# 4a-hydroxytetrahydrobiopterin dehydratase (Os01g0663500) in Oryza sativa [A0A8J8XPT8]

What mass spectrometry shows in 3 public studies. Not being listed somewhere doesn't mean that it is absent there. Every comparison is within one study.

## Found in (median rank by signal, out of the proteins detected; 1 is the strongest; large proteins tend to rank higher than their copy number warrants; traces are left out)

cultured cells; #1300 of 1900 (1 study)
seedling; #2900 of 4200 (1 study)
leaf; #4600 of 7500 (1 study)